## Nolc1, Nucleolar and coiled-body phosphoprotein 1 in Rattus norvegicus

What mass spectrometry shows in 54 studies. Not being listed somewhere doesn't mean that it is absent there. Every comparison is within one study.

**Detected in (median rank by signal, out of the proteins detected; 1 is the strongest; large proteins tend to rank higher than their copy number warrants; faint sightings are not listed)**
• R28 cells: no. 14 of 4200 (1 study)
• heart primordium: no. 310 of 7200 (1 study)
• primitive heart tube: no. 450 of 7100 (1 study)
• RCS cells: no. 340 of 3400 (1 study)
• INS-1 cells: no. 420 of 5000 (1 study)
• INS-1 832/13 cells: no. 340 of 3200 (1 study)
• spleen: no. 560 of 2600 (1 study)
• neurointermediate lobe of pituitary: no. 1000 of 7400 (2 studies, 980 to 1000)
• INS-1E cells: no. 1100 of 6300 (2 studies, 600 to 1600)
• cardiomyocytes: no. 1000 of 4700 (2 studies, 950 to 1100)
• NR8383 cells: no. 1200 of 6000 (1 study)
• visual cortex: no. 710 of 1900 (1 study)
• PC12 cells: no. 1100 of 3600 (1 study)
• cardiomyocyte-neuron co-culture: no. 900 of 2500 (1 study)
• bone marrow mesenchymal stromal cells: no. 1600 of 7300 (1 study)
• cerebellum molecular layer: no. 1300 of 5100 (1 study)
• thymus: no. 1300 of 3800 (1 study)
• atrial cardiomyocytes: no. 1400 of 4400 (1 study)
• ependymal cells: no. 750 of 1100 (1 study)
• cortical neurons: no. 1500 of 4700 (1 study)
• lateral septum: no. 1500 of 3800 (1 study)
• heart: no. 1500 of 4000 (5 studies, 900 to 3700)
• cultured neuronal cells: no. 2000 of 6300 (1 study)
• spinal cord: no. 2000 of 6000 (2 studies)
• cerebellar white matter: no. 1900 of 4900 (1 study)
• kidney: no. 2100 of 6200 (4 studies, 1300 to 3200)
• astrocytes: no. 1700 of 3700 (1 study)
• hippocampus: no. 2300 of 5600 (5 studies, 1800 to 3300)
• frontal cortex: no. 2500 of 6700 (1 study)
• liver: no. 1800 of 3400 (8 studies, middle half 1400 to 2300)
• testis: no. 1800 of 3000 (4 studies, 1300 to 2700)
• medial prefrontal cortex: no. 2200 of 4500 (1 study)
• brain: no. 2000 of 3300 (3 studies, 1500 to 2000)
• glomerulus: no. 2800 of 6200 (1 study)
• kidney tubules: no. 2800 of 5900 (1 study)
• heart left ventricle: no. 2200 of 3400 (1 study)
• lung: no. 2800 of 5100 (3 studies, 1400 to 4100)

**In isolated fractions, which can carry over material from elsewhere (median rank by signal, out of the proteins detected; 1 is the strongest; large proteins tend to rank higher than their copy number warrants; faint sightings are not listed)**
• INS-1E cells, membranes: no. 490 of 9300 (1 study)
• INS-1E cells, nucleus: no. 980 of 9300 (1 study)

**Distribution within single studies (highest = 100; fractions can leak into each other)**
• spleen 100, liver 54, testis 33, kidney 29, down to heart 20
• fractions of INS-1E cells: membranes 100, nucleus 68, whole 24, cytoplasm 3

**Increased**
• bile acid diet (1% w/w, 10 days) vs control diet [colonic epithelial cells isolated from male Wistar Munich rats]: 1.7× (n=5)

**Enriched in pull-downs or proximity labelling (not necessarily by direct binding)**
• Cypher-BioID2 pull-down vs BioID2 alone [streptavidin pull-downs of biotinylated proteins from neonatal rat ventricular cardiomyocytes expressing BioID2]: 2.1× (n=3)

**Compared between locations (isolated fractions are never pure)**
• defect callus with scaffold vs contralateral bone, diabetic rats, 21 days [femoral bone tissue of rats]: 1.3× higher (n=4)
• cytoplasm vs total lysate [Rattus norvegicus INS-1E cells]: 11× lower (n=3)
• membrane fraction vs total lysate [Rattus norvegicus INS-1E cells]: 3.4× higher (n=3)
• nucleus vs total lysate [Rattus norvegicus INS-1E cells]: 2.6× higher (n=3)

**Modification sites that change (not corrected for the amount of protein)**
• T602 phosphorylation (P41777): hyperosmotic stress vs untreated [differentiated rat L6 myotubes]: 2.6× lower (n=3)
• T612 and/or T615 phosphorylation (P41777): TPA vs untreated [differentiated rat L6 myotubes]: 3.4× lower (n=3)